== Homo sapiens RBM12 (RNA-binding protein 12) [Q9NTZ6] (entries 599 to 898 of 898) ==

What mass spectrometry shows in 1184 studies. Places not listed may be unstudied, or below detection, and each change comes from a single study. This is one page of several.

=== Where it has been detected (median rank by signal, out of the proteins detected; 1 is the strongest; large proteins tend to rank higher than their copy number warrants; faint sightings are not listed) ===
- thyroid gland [#1900 of 4100 (2 studies, 1700 to 2100)]
- neutrophils [#1700 of 3100 (4 studies, 790 to 1900)]
- mature monocyte-derived dendritic cells (Homo sapiens with human herpesvirus 2) [#1900 of 3800 (1 study)]
- monocyte-derived mature dendritic cells (Homo sapiens with Human alphaherpesvirus 2) [#1900 of 3900 (1 study)]
- epidermis [#1600 of 2600 (1 study)]
- synovial membrane [#2500 of 7000 (1 study)]
- HGEK-16 gingival keratinocytes (Homo sapiens with Aggregatibacter actinomycetemcomitans) [#1800 of 3300 (1 study)]
- IMR-32 cells [#1700 of 3200 (1 study)]
- WPMY-1 cells [#1700 of 3100 (1 study)]
- HFF-1 cells (Homo sapiens with Monkeypox virus) [#1700 of 3000 (1 study)]
- Hs 766T cells [#1600 of 2700 (1 study)]
- QBI-293 cells [#2600 of 7000 (1 study)]
- melanoma tumor [#1600 of 2700 (1 study)]
- pelvis [#2300 of 5400 (1 study)]
- intermediate monocytes [#2000 of 4100 (1 study)]
- Purkinje cells [#1800 of 3400 (1 study)]
- vertebra bone marrow [#2300 of 5400 (1 study)]
- dental pulp stem cells [#2100 of 4400 (1 study)]
- metastatic pancreatic ductal adenocarcinoma tumor [#2600 of 7000 (1 study)]
- right atrial appendage [#2000 of 3900 (1 study)]
- skin-derived mast cells [#2000 of 4100 (1 study)]
- cardiac microtissue [#1800 of 3300 (1 study)]
- PL45 cells [#1600 of 2500 (1 study)]
- frontal cortex [#2400 of 5500 (2 studies, 2100 to 2700)]
- myotubes [#1900 of 3500 (2 studies, 1100 to 2700)]
- kidney [#2200 of 4500 (3 studies, 1700 to 2200)]
- white matter [#2700 of 6900 (1 study)]
- SK-HEP-1 cells [#1900 of 3600 (1 study)]
- CD34+ bone marrow cells [#2100 of 4100 (1 study)]
- SW1710 cells [#1600 of 2500 (1 study)]
- 2-cell embryo [#2500 of 6100 (1 study)]
- hepatic stellate cells [#2600 of 6400 (1 study)]
- skull [#2300 of 5100 (1 study)]
- HMEC-1 cells [#1900 of 3300 (1 study)]
- NUGC cells [#1600 of 2200 (1 study)]
- MCF7-TR cells [#1800 of 3100 (1 study)]
- C1R cells [#1600 of 2200 (1 study)]
- teratoma [#1900 of 3400 (1 study)]
- CFPAC-1 cells [#1600 of 2300 (1 study)]
- liver spheroids [#2600 of 5900 (1 study)]
- trophectoderm stem cells [#1800 of 3000 (1 study)]
- OCI cells [#1800 of 2900 (1 study)]
- myoblasts [#1700 of 2700 (2 studies, 1100 to 2400)]
- pancreatic tumor epithelium [#1900 of 3200 (1 study)]
- ileum [#2000 of 3500 (1 study)]
- monocyte-derived macrophages [#2600 of 5800 (5 studies, 1900 to 2900)]
- OV231 cells [#2900 of 7200 (1 study)]
- blood platelets [#2200 of 4100 (1 study)]
- skin organoid epidermis [#2900 of 7100 (1 study)]
- kidney cortex [#2700 of 6200 (1 study)]
- PEO1 cells [#2700 of 6300 (1 study)]
- HGEK-16 gingival keratinocytes (Homo sapiens with Aggregatibacter aphrophilus) [#2000 of 3300 (1 study)]
- prefrontal cortex [#3200 of 8500 (1 study)]
- monocytes (Homo sapiens with Zika virus) [#1900 of 2800 (1 study)]
- monocyte-derived mature dendritic cells (Homo sapiens with Human alphaherpesvirus 1) [#2200 of 3900 (1 study)]
- germinal vesicle oocytes [#2700 of 6000 (1 study)]
- H226 cells [#2000 of 3100 (1 study)]
- OKF6/TERT1 cells [#2300 of 4100 (1 study)]
- pheochromocytoma cells [#2200 of 3600 (1 study)]
- H1975 cells [#2000 of 3000 (1 study)]
- mature monocyte-derived dendritic cells [#2200 of 3800 (1 study)]
- cerebellum [#2200 of 3800 (3 studies, 2000 to 2400)]
- KGN cells [#2300 of 4100 (3 studies, 1500 to 3000)]
- enteroids [#2900 of 6300 (1 study)]
- skeletal muscle myotubes [#2200 of 3600 (1 study)]
- liver [#2600 of 4800 (14 studies, middle half 2000 to 3300)]
- motor cortex [#2000 of 3000 (1 study)]
- SCaBER cells [#2700 of 5400 (1 study)]
- C3A cells [#2200 of 3400 (1 study)]
- primary hepatocytes [#2800 of 5400 (2 studies, 2700 to 2800)]
- valve interstitial cells [#3300 of 7600 (1 study)]
- iPSC-derived cardioids [#2500 of 4600 (1 study)]
- induced hepatocytes [#2900 of 5900 (1 study)]
- colon goblet cells [#3100 of 6800 (1 study)]
- HGEK-16 gingival keratinocytes [#2100 of 3100 (1 study)]
- patient-derived tumoroids [#3100 of 6600 (1 study)]
- HGEK-16 gingival keratinocytes (Homo sapiens with Aggregatibacter aphrophilus with Aggregatibacter actinomycetemcomitans) [#2200 of 3300 (1 study)]
- RCC4 cells [#3100 of 6300 (1 study)]
- rectal cancer [#2500 of 4000 (1 study)]
- hepatocytes [#2900 of 5200 (2 studies, 2700 to 3100)]
- hippocampus [#2900 of 5000 (2 studies, 2300 to 3400)]
- HaCaT cells (Homo sapiens with Human alphaherpesvirus 1) [#3100 of 5800 (1 study)]
- hippocampal graft (Homo sapiens with Mus musculus) [#3500 of 7600 (1 study)]
- stratum corneum [#2500 of 3500 (1 study)]
- craniopharyngioma [#2500 of 3600 (1 study)]
- aortic valve [#2600 of 3800 (1 study)]
- jejunal mucosa [#3400 of 6400 (1 study)]
- jejunal enterocytes [#3300 of 6200 (1 study)]
- entorhinal cortex [#3000 of 4800 (1 study)]
- right atrium [#3200 of 5200 (2 studies, 3100 to 3200)]
- N/TERT-1 keratinocytes [#3600 of 6900 (1 study)]
- perirhinal cortex [#3100 of 4900 (1 study)]
- left ventricle [#3500 of 6200 (3 studies, 3100 to 4100)]
- left atrium [#3300 of 5300 (1 study)]
- cerebral cortex [#3500 of 5600 (3 studies, 1700 to 3700)]
- CA1 region of hippocampus [#3400 of 5300 (1 study)]
- anterior lens capsule [#3400 of 5500 (1 study)]
- temporal cortex [#3500 of 5300 (1 study)]
- cultured adipocytes [#3800 of 6000 (1 study)]
- myocardium [#3900 of 6000 (1 study)]
- thoracic aorta [#4200 of 6800 (1 study)]

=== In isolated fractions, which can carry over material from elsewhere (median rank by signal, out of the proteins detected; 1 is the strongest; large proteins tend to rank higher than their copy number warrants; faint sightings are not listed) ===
- naive pluripotent stem cells, chromatin [#420 of 5600 (1 study)]
- HEK293F cells, nucleus [#400 of 5100 (1 study)]
- fetal cortex cerebroids, soluble ECM fraction [#380 of 2800 (1 study)]
- HEK293 cells, culture medium [#470 of 2500 (1 study)]
- HEK293 cells, soluble fraction [#660 of 4300 (1 study)]
- PC-3 cells, extracellular vesicles [#610 of 3600 (1 study)]
- U2OS cells, nucleus [#570 of 3100 (1 study)]
- SU-DHL-5 cells, chromatin [#640 of 3400 (1 study)]
- HEK293T cells, gel filtration complex fractions [#440 of 1500 (1 study)]
- Huh7 cells, cytoplasm [#850 of 5700 (1 study)]
- fibroblasts, nucleus [#910 of 6600 (1 study)]
- HEK293F cells, cytosol [#620 of 2900 (1 study)]
- Jurkat cells, extracellular vesicles [#700 of 3600 (1 study)]
- fibroblasts, nucleus (Homo sapiens with Murine respirovirus) [#970 of 6600 (1 study)]
- LS1034 cells, culture medium [#920 of 5700 (1 study)]
- HNSCC cell lines, culture medium [#680 of 3000 (1 study)]
- K562 cells, NP-40-soluble fraction [#930 of 5400 (1 study)]
- BEAS-2B cells, nucleus [#790 of 3600 (1 study)]
- HEK293T cells, FUS droplets [#640 of 2400 (1 study)]
- RPE1 cells, DNA-protein cross-links [#640 of 2200 (1 study)]
- IMR-90 cells, soluble fraction [#1200 of 7100 (1 study)]
- pancreatic cancer cell lines, culture medium [#890 of 4100 (1 study)]
- MCF7 cells, extracellular vesicles [#760 of 2600 (1 study)]
- lung cancer cell lines, culture medium [#960 of 4100 (1 study)]
- colorectal cancer cell lines, culture medium [#980 of 4100 (1 study)]
- HBEC34-KT cells, culture medium [#1100 of 5000 (1 study)]
- foreskin fibroblasts, cytoplasm [#1200 of 5900 (1 study)]
- engineered vascular tissue, soluble extract [#1500 of 8100 (1 study)]
- HEK293 cells, cytosol [#1000 of 3500 (1 study)]
- BLaER1 cells, chromatin [#1200 of 4800 (1 study)]
- cancer-associated fibroblasts, culture medium [#1100 of 4100 (1 study)]
- engineered vascular tissue, ECM-enriched extract (guanidine) [#1600 of 7800 (1 study)]
- HEK293T cells, microsomes [#1500 of 6400 (1 study)]
- kidney organoids, cellular fraction [#1200 of 4100 (1 study)]
- angular gyrus, sarkosyl-insoluble fraction [#1700 of 7500 (1 study)]
- fibroblasts, cytosol (Homo sapiens with Murine respirovirus) [#1500 of 5900 (1 study)]
- glioblastoma cells, mitochondria-associated membranes [#1800 of 7500 (1 study)]
- fibroblasts, cytosol [#1700 of 6100 (1 study)]
- HEK293F cells, cytoplasm [#1700 of 5700 (1 study)]

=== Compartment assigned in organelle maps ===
- nucleus [NCI-H1568 cells, NCI-H1975 cells, NCI-H2009 cells, NCI-H727 cells, U2OS cells, SGBS preadipocytes]
- cytosol (UniProt gives nucleus) [SGBS adipocytes, iPSC-CMs]

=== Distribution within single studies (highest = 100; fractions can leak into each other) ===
- haematopoietic and lymphoid cancer cell lines 100, ovary cancer cell lines 71, stomach cancer cell lines 65, prostate cancer cell lines 64, down to biliary tract cancer cell lines 44
- liver sinusoidal endothelial cells 100, Kupffer cells 68, hepatic stellate cells 40, hepatocytes 26
- embryoid bodies 100, induced pluripotent stem cells 84, foreskin fibroblasts 55
- 2102Ep cells 100, embryonic stem cells 97, foreskin fibroblasts 41
- stromal vascular fraction 100, white adipose tissue 49, adipocytes 27
- AsPC-1 cells 100, MIA PaCa-2 cells 84, Panc 10.05 cells 67, HPAC cells 55, down to PANC-1 cells 32
- U2OS cells 100, Jurkat cells 84, GAMG cells 69, A549 cells 68, down to HEK293 cells 18
- fractions of neural stem cells: cytosol 100, whole 91, nucleus 38
- fractions of HEK293T cells: whole 100, microsomes 62, REEP5-positive ER membrane vesicles 42
- fractions of HEK293T cells: whole 100, microsomes 43, SEC61b-positive ER membrane vesicles 40
- fractions of MDA-MB-231 cells: small extracellular vesicles 100, large extracellular vesicles 95, blebbisomes 59, motile vesicles 42

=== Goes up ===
- PeS-9 (4 µM, 48 h) vs DMSO vehicle — human 22Rv1 prostate cancer cells — 1.8× (n=3)
- actinomycin D + nutlin-3a vs untreated — human A549 lung carcinoma cells (lysate) — 1.8× (n=3)
- CHIR99021 vs untreated — concentrated conditioned medium of human bone marrow-derived multipotent stromal cells cultured in serum-free medium — 1.7× (n=4)
- BT-549 triple-negative breast cancer cells vs non-tumorigenic MCF-10A cells — human BT-549 breast cancer cells vs human MCF-10A breast epithelial cells — 1.6× (n=9)
- SARS-CoV-2 infection (24 h) vs mock — human Calu-3 cells — 1.3× (n=3)
- development group (neonates and infants) vs children and adults — brain microvessels isolated from post-mortem human cortex — 4× (n=10)
- heat shock vs control — crude chromatin fraction of human HEK293 cells — 3.8× (n=3)
- heat shock followed by recovery vs control — crude chromatin fraction of human HEK293 cells — 5.1× (n=3)
- Httex1 72Q-GFP vs GFP alone — urea-soluble insoluble fraction of human HEK293 cells transfected with huntingtin exon 1 constructs — 37× (n=3)
- iPSC 201B7 vs parental dermal fibroblasts — human induced pluripotent stem cells 201B7 vs human dermal fibroblasts HDF1388 in culture — 1.8× (n=3)
- hepatocellular carcinoma tumor vs adjacent non-tumor tissue — liver tissue from patients with hepatocellular carcinoma — 2.7× (n=124)
- hepatocellular carcinoma tumor vs matched adjacent non-tumor tissue — liver tissue of hepatocellular carcinoma patients — 1.8× (n=8)
- lymphocyte-rich hepatocellular carcinoma vs adjacent normal tissue — formalin-fixed paraffin-embedded liver tissue from patients with hepatocellular carcinoma — 1.8× (n=13)
- MDA-MB-231 triple-negative breast cancer cells vs non-tumorigenic MCF-10A cells — human MDA-MB-231 breast cancer cells vs human MCF-10A breast epithelial cells — 1.6× (n=9)
- 100 nM crenolanib vs DMSO control — extracellular vesicles secreted by human MOLM-14 acute myeloid leukemia cells — 1.4× (n=3)
- acinar cell carcinoma vs normal — formalin-fixed paraffin-embedded pancreas tissue from people — 2.3× (n=9)
- pancreatoblastoma vs normal — formalin-fixed paraffin-embedded pancreas tissue from people — 3.7× (n=9)
- 5 uM brequinar (7 days) vs DMSO — human PaTu-8902 pancreatic cancer cells — 1.9× (n=3)
- synovial sarcoma vs undifferentiated pleomorphic sarcoma — formalin-fixed paraffin-embedded soft tissue sarcoma tumours from patients — 1.6× (n=8)
- lytic reactivation vs latent, both UV-crosslinked — XRNAX interphase extracts from KSHV-infected human TREx-BCBL1-RTA cells — quantified only in lytic UV (n=2)
- olaparib vs DMSO, both ARH3 knockout with 90 min H2O2 — chromatin fraction of human U2OS ARH3 knockout cells — 1.9× (n=4)
- H2O2 (20 min) vs untreated — chromatin fraction of human U2OS cells — 1.9× (n=4)
- H2O2 (60 min) vs untreated — chromatin fraction of human U2OS cells — 2.8× (n=4)

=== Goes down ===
- EBV infection (7 days) vs uninfected — primary B cells isolated from human peripheral blood and cultured — 1.3× (n=3)
- EBV infection (14 days) vs uninfected — primary B cells isolated from human peripheral blood and cultured — 1.4× (n=3)
- EBV infection (28 days) vs uninfected — primary B cells isolated from human peripheral blood and cultured — 1.5× (n=3)
- cortical organoids (BrainPhys medium) vs undifferentiated iPSCs — 10-week cortical organoids differentiated from human induced pluripotent stem cells vs human induced pluripotent stem cells (UCLiOO017-A-1 line) — 3× (n=3)
- 60 days of differentiation vs undifferentiated stem cells — human neocortex-derived neuroepithelial stem cell cultures — 1.5× (n=3)
- 90 days of differentiation vs undifferentiated stem cells — human neocortex-derived neuroepithelial stem cell cultures — 1.6× (n=3)
- 120 days of differentiation vs undifferentiated stem cells — human neocortex-derived neuroepithelial stem cell cultures — 1.5× (n=2)
- rosiglitazone vs solvent control — adipocytes differentiated in culture from stromal vascular fraction cells of human subcutaneous adipose tissue — 1.6× (n=7)
- cerebral amyloid angiopathy vs non-demented controls (Braak 0-3) — frontal cortex tissue homogenates from human donors — 1.6× (n=5)
- day 12 of hepatogenic differentiation vs day 0 undifferentiated — human induced pluripotent stem cells undergoing hepatogenic differentiation — 2.5× (n=4)
- day 12 of HC3X differentiation vs day 0 undifferentiated — human induced pluripotent stem cells undergoing hepatogenic differentiation — 3.4× (n=4)
- day 20 of HC3X differentiation vs day 0 undifferentiated — human induced pluripotent stem cells undergoing hepatogenic differentiation — 4.4× (n=4)
- narciclasine (24 h) vs DMSO — human HMC3 microglial cells — 1.5× (n=3)
- Torin2 (24 h) vs DMSO — human HMC3 microglial cells — 1.9× (n=3)
- ionizing radiation-induced senescence vs proliferating cells — human hTERT RPE-1 retinal pigment epithelial cells — 2.2× (n=4)
- induced hepatocytes vs iPSCs, both control — induced hepatocytes differentiated from human iPSCs in culture vs human induced pluripotent stem cells — 1.6× (n=5)
- Ngn2-induced neurons (18 days) vs hiPSCs — human hiPSC-derived Ngn2-induced neurons vs human hiPSCs — 1.6× (n=2)
- ATG12 knockout vs wild type — day-12 induced neurons derived from human H9 embryonic stem cells — 1.5× (n=3)
- 9 days of differentiation vs undifferentiated iPSCs — human iPSC-derived NGN2-induced glial-free excitatory neurons (igNeurons) differentiated from iPSCs — 1.6× (n=3)
- day 40 neurons vs undifferentiated iPSCs — human iPSC-derived NGN2-induced glial-free excitatory neurons (igNeurons) differentiated from iPSCs — 4.1× (n=3)
- day 60 vs day 5 of maturation, wild type — human iPSC-derived cardiomyocytes — 2.3× (n=3)
- day 60 vs day 5 of maturation, cTnC D65A mutant — human iPSC-derived cardiomyocytes — 3.8× (n=3)
- day 17 of differentiation vs day 0 — human induced pluripotent stem cells differentiated into keratinocytes in culture — 1.7× (n=5)
- day 5 vs day 0 of doxycycline-induced NGN3 differentiation — human NGN3-inducible iPSC-derived neurons (NGN3m line) differentiated in culture — 1.7× (n=3)
- day 5 vs day 3 of doxycycline-induced NGN3 differentiation — human NGN3-inducible iPSC-derived neurons (NGN3m line) differentiated in culture — 1.7× (n=3)
- day 7 of differentiation vs day 0 iPSCs — human Ff-I01 iPSCs differentiated into hepatocyte-like cells in 2D culture — 1.4× (n=3)
- day 9 of differentiation vs day 0 iPSCs — human Ff-I01 iPSCs differentiated into hepatocyte-like cells in 2D culture — 1.3× (n=3)
- day 11 of differentiation vs day 0 iPSCs — human Ff-I01 iPSCs differentiated into hepatocyte-like cells in 2D culture — 1.6× (n=3)
- day 13 of differentiation vs day 0 iPSCs — human Ff-I01 iPSCs differentiated into hepatocyte-like cells in 2D culture — 2.3× (n=3); this study has 2 more such comparisons
- 100 nM CG-428 (2 h) vs DMSO — human KM-12 colorectal cancer cells — 1.6× (n=3)
- M1 macrophages vs monocytes — monocyte-derived myeloid cells from healthy human blood donors vs monocytes from healthy human blood donors — 2× (n=3)
- M2 macrophages vs monocytes — monocyte-derived myeloid cells from healthy human blood donors vs monocytes from healthy human blood donors — 2.1× (n=3)
- palbociclib (7 days) vs DMSO, in serum-containing medium — human MDA-MB-231 breast cancer cells — 1.9× (n=2)
- palbociclib (7 days) vs DMSO, serum-free medium for the last 24 h — human MDA-MB-231 breast cancer cells — 1.6× (n=3)
- day 59 duct-like organoids vs day 13 pancreatic progenitors — pancreatic cells differentiated in vitro from human embryonic stem cell line HUES8 — 1.7× (n=3)
- day 8 vs day 0 of neuronal induction, 2D culture — human ReNcell neural stem cells differentiated into neurons — 1.5× (n=2)
- day 18 vs day 0 of neuronal induction, 2D culture — human ReNcell neural stem cells differentiated into neurons — 1.7× (n=2)
- day 8 vs day 0 of neuronal induction, 3D culture — human ReNcell neural stem cells differentiated into neurons — 1.4× (n=2)
- day 18 vs day 0 of neuronal induction, 3D culture — human ReNcell neural stem cells differentiated into neurons — 1.5× (n=2)
- palbociclib alone (enlarged) vs palbociclib plus Torin1 for 6 days — human RPE1 cells arrested in G1 with palbociclib — 1.4× (n=3)
- 6 h recovery vs no recovery after 1.75 mM formaldehyde, wild type — DNA-cross-linked proteins purified (PxP) from human RPE1 cells — 2.7× (n=3)
- retinoic acid in 10% FBS for 6 days vs undifferentiated — human SH-SY5Y neuroblastoma cells — 1.7× (n=3)
- retinoic acid then retinoic acid plus TPA in 10% FBS for 6 days vs undifferentiated — human SH-SY5Y neuroblastoma cells — 1.5× (n=3)
- reconditioning with whole blood vs decellularized — tissue-engineered human veins — 1.5× (n=15)
- aging vs control — human WI-38 fibroblast cells — 2.2×

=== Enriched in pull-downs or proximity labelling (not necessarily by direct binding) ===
- ARNTL pull-down vs IgG, enzalutamide-resistant 42D cells — RIME pull-downs from human 42D enzalutamide-resistant prostate cancer cells — 14× (n=4)
- TCL1A antibody pull-down vs IgG isotype control — immunoprecipitates from human chronic lymphocytic leukemia cells vs immunoprecipitates from human B-cell lysates — quantified only in CLL TCL1A IP (n=3)
- biotin labeling vs no biotin, both after bafilomycin A1 pretreatment — streptavidin pull-downs from human cells expressing miniTurbo-OPTN-GFP — 4.4× (n=4)
- BirA*-ARGLU1 pull-down vs BirA* alone, both vehicle-treated — BioID streptavidin pull-downs of BirA*-ARGLU1 from human Flp-In T-REx 293 cells vs streptavidin pull-downs of BirA* control from human Flp-In T-REx 293 cells — quantified only in ARGLU1 vehicle (n=2)
- BirA*-CAPAM pull-down vs BirA* alone — streptavidin BioID pull-downs from human HEK293 T-REx Flp-In cells — 2.1× (n=3)
- BirA*-CAPAM pull-down vs NLS-BirA* — streptavidin BioID pull-downs from human HEK293 T-REx Flp-In cells — 3.1× (n=3)
- SRBD1-HA pull-down vs parental cells without HA tag — anti-HA pull-downs from formaldehyde-crosslinked human HAP1 cells — 2.8× (n=4)
- nsp1-BioID2 pull-down vs BioID2-HA control pull-down — streptavidin pull-downs of biotinylated proteins from human HEK293 cells expressing BioID2 fusions — quantified only in nsp1-BioID2 (n=2)
- EYA4-APEX vs cytosolic APEX — APEX proximity-labelling streptavidin pull-downs from human HEK293 cells expressing mu-opioid receptor — 5.2× (n=3)
- BirA*Flag-tLT330 pull-down vs BirA*Flag alone — streptavidin pull-downs from human HEK293 cells — 3.6× (n=3)
- GlcNAz labeling vs no GlcNAz — GlcNAz click-chemistry pull-downs from human HEK293T cells — 5× (n=3)
- BioID-Myc-EYA4 pull-down vs BioID-Myc alone — streptavidin pull-downs of biotinylated proteins from human HEK293T cells expressing BioID-Myc constructs — 8.8× (n=4)
- EGFP-RBM10 pull-down vs EGFP alone, both untreated — anti-GFP pull-downs from human HEK293T cells expressing EGFP-RBM10 vs anti-GFP pull-downs from human HEK293T cells expressing EGFP — quantified only in RBM10 untreated (n=3)
- APEX2-lamin A fusion vs free APEX2 — streptavidin pull-downs of biotinylated proteins from live human HEK293T cells expressing APEX2 constructs — 3.4× (n=4)
- MYB ChIP vs IgG ChIP, both DMSO-treated — ChIP pull-downs of crosslinked chromatin from human Jurkat cells — 2.5× (n=4)
- MYB ChIP vs IgG ChIP, both dTAG-treated — ChIP pull-downs of crosslinked chromatin from human Jurkat cells — 2.9× (n=4)
- ARNTL pull-down vs IgG, cells in FBS — RIME pull-downs from human LNCaP prostate cancer cells — 13× (n=4)
- ARNTL pull-down vs IgG, cells treated with enzalutamide for 48 h — RIME pull-downs from human LNCaP prostate cancer cells — 12× (n=4)
- ERα BAR vs no-primary-antibody control — BAR pull-downs from human MCF7 cells — 4.8× (n=3)
- TRIM24 pull-down vs IgG — RIME pull-downs from human MCF-7 cells — 4.3× (n=4)
- ERα pull-down vs IgG, both DMSO-treated — RIME pull-downs from human MCF-7 cells — 10× (n=4)
- ERα pull-down vs IgG, both dTRIM24-treated — RIME pull-downs from human MCF-7 cells — 9.5× (n=4)
- anti-ER pull-down vs rabbit IgG, both DMSO-treated — RIME pull-downs from human MCF7 cells — 18× (n=4)
- anti-ER pull-down vs rabbit IgG, both Nutlin-treated — RIME pull-downs from human MCF7 cells — 15× (n=4)
- UV crosslinked vs non-crosslinked — RNA-binding protein eRIC pull-downs from cultured patient-derived human osteosarcoma cells — 2× (n=8)
- HSP27 immunoprecipitation vs beads-only control — anti-HSP27 immunoprecipitations from human PNT1A non-malignant prostate epithelial cells — quantified only in HSP27 IP (n=3)
- TurboID-TRIM52 pull-down vs TurboID-EGFP pull-down, both untreated — streptavidin pull-downs of biotinylated proteins from human RKO cells expressing TurboID-TRIM52 vs streptavidin pull-downs of biotinylated proteins from human RKO cells expressing TurboID-EGFP — 2.6× (n=3)
- TurboID-PML wild type vs TurboID alone — streptavidin pull-downs from human U2OS cell lines stably expressing TurboID constructs — 23× (n=3)
- TurboID-PML 3MAS mutant vs TurboID alone — streptavidin pull-downs from human U2OS cell lines stably expressing TurboID constructs — 23× (n=3)
- TurboID-PML wild type vs TurboID alone, both with arsenic trioxide — streptavidin pull-downs from human U2OS cell lines stably expressing TurboID constructs — quantified only in PML WT ATO (n=3)
- myc-BirA*-TLE1 proximity labelling vs myc-BirA* alone — streptavidin pull-downs from human U2OS cells expressing myc-BirA* constructs — 2.7× (n=2)
- myc-BirA*-TLE3 proximity labelling vs myc-BirA* alone — streptavidin pull-downs from human U2OS cells expressing myc-BirA* constructs — 7.5× (n=2)
- TurboID-TAp53β pull-down vs TurboID alone — streptavidin pull-downs from human U2OS Flp-In T-REx cells expressing TurboID fusions, induced with tetracycline for 24 h — 5.1× (n=3)
- TurboID-Δ133p53α pull-down vs TurboID alone — streptavidin pull-downs from human U2OS Flp-In T-REx cells expressing TurboID fusions, induced with tetracycline for 24 h — 2.3× (n=3)
- TurboID-Δ40p53α pull-down vs TurboID alone — streptavidin pull-downs from human U2OS Flp-In T-REx cells expressing TurboID fusions, induced with tetracycline for 24 h — 6.1× (n=3)
- AR pull-down vs normal rabbit serum control pull-down, both with DHT for 2 h — RIME chromatin pull-downs from human VCaP cells — 17× (n=3)
- ZNF436-TurboID pull-down vs GFP control pull-down, both with biotin — streptavidin pull-downs from human embryonic stem cell-derived ventricular cardiomyocytes — 3.8× (n=2)

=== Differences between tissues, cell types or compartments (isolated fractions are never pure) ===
- embryonal carcinoma cells vs foreskin fibroblasts — Homo sapiens — 2.6× higher (n=3)
- primary adipocytes vs stromal vascular fraction — Homo sapiens — 3.6× lower (n=7)
- nucleus vs cytoplasm in mock-infected cells — Homo sapiens cultured cells — 7.5× lower (n=4)
- embryonic stem cells vs foreskin fibroblasts — Homo sapiens — 2.4× higher (n=3)
- fibroblastic foci vs IPF alveoli — laser-capture microdissected formalin-fixed lung tissue from humans — 3× lower (n=12)
- fibroblasts vs iPSCs — Homo sapiens — 1.5× lower (n=3)
- foreskin fibroblasts vs H9 embryonic stem cells — Homo sapiens — 1.6× lower (n=3)
- foreskin fibroblasts vs HS980 embryonic stem cells — Homo sapiens — 1.6× lower (n=3)
- nuclear fraction vs cytoplasmic fraction — Homo sapiens HEK293F cells — 6.8× higher (n=4)
- microsomes vs cell lysate — human HEK293T cells expressing cleavable epitope-tagged REEP5 — 1.7× lower (n=3)
- microsomes vs cell lysate — human HEK293T cells expressing cleavable epitope-tagged SEC61b — 2.4× lower (n=3)
- HT-29 cells vs iPSCs — Homo sapiens — 1.4× lower (n=3)
- 100,000 g pellet vs 10,000 g pellet — extracellular vesicles from conditioned medium of human Jurkat cells — 2.3× lower (n=3)
- KURAMOCHI vs NIHOVCAR3 cells — Homo sapiens — 1.7× lower (n=6)
- CD44-negative GLAST-negative oligodendrocyte-like cells vs CD44-positive GLAST-positive astrocyte-like cells — sorted cells of the IDH1-mutant astrocytoma-derived line LGG275 after growth factor withdrawal — 1.9× higher (n=3)
- liver sinusoidal endothelial cells vs hepatocytes — Homo sapiens — 3.9× higher (n=3)
- MoVes vs small EVs — extracellular vesicles from human MDA-MB-231 breast cancer cells — 2.2× lower (n=3)
- nucleus vs whole cell input — human neural stem cells — 2.2× lower (n=4)
- nucleus vs cytosol — human neural stem cells — 2.7× lower (n=4)
- PC3 vs 22RV1 cells, both vehicle controls in full medium — Homo sapiens — 5.2× higher (n=2)
- whole adipose tissue vs stromal vascular fraction — Homo sapiens — 1.7× lower (n=7)

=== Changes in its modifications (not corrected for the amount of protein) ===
- K636 acetylation (Q9NTZ6): KANSL2 knockout vs wild type — human JJN3 multiple myeloma cells — 1.4× higher (n=4)
- S352 phosphorylation (Q9NTZ6): 10% serum (10 min) vs untreated — human ML-1 cells — 2.2× lower (n=4)
- S352 phosphorylation (Q9NTZ6): vvDD-IL2 vaccinia virus infection vs mock — human PANC-1 pancreatic carcinoma cells — 1.3× lower (n=4)
- S413 phosphorylation (Q9NTZ6): activation for 15 min vs unstimulated — human Jurkat T cells — 2.1× lower (n=3)
- S413 phosphorylation (Q9NTZ6): activation for 18 h vs unstimulated — human Jurkat T cells — 4× lower (n=3)
- S413 phosphorylation (Q9NTZ6): okadaic acid vs untreated — human retinal pigment epithelial cells — 1.4× lower (n=3)
- S420 phosphorylation (Q9NTZ6): USP7 inhibitor (2 h) vs untreated — human retinal pigment epithelial cells — 1.5× lower (n=3)
- S420 phosphorylation (Q9NTZ6): USP7 inhibitor (4 h) vs untreated — human retinal pigment epithelial cells — 1.5× lower (n=2)
- S420 phosphorylation (Q9NTZ6): additional 10% serum (10 min) vs untreated — human SU-DHL-4 cells — 36× lower (n=4)
- S422 phosphorylation (Q9NTZ6): 10% serum (10 min) vs untreated — human cardiac myocytes (HCM) in culture — 3.1× lower (n=4)
- S422 phosphorylation (Q9NTZ6): cardiac progenitor cell EVs (30 min) vs PBS — human HMEC-1 microvascular endothelial cells — 1.9× higher (n=3)
- S422 phosphorylation (Q9NTZ6): 10% serum (10 min) vs untreated — human ML-1 cells — 3× lower (n=4)
- S422 and/or S424 phosphorylation (Q9NTZ6): carboplatin vs untreated, control siRNA — human 59M ovarian cancer cells — 3.3× lower (n=4)
- S422 and/or S424 phosphorylation (Q9NTZ6): USP7 inhibitor (4 h) vs untreated — human retinal pigment epithelial cells — 1.5× lower (n=2)
- S424 phosphorylation (Q9NTZ6): 10% serum (10 min) vs untreated — human cardiac myocytes (HCM) in culture — 4.1× lower (n=4)
- S424 phosphorylation (Q9NTZ6): cardiac progenitor cell EVs (30 min) vs PBS — human HMEC-1 microvascular endothelial cells — 2.8× higher (n=3)
- S424 phosphorylation (Q9NTZ6): 10% serum (10 min) vs untreated — human ML-1 cells — 3.6× lower (n=4)
- S424 phosphorylation (Q9NTZ6): cisplatin for 24 h vs untreated, V5-CT45 cells — human OVCAR5 ovarian cancer cells — 1.7× higher (n=4)
- S424 phosphorylation (Q9NTZ6): MRTX1257 (72 h) vs DMSO — human SW837 colorectal cancer cells — 1.7× higher (n=4)
- S525 phosphorylation (Q9NTZ6): okadaic acid vs untreated — human retinal pigment epithelial cells — 5.7× higher (n=3)
- S924 phosphorylation (Q9NTZ6): 10% serum (10 min) vs untreated — human HepG2 cells — 3.7× lower (n=4)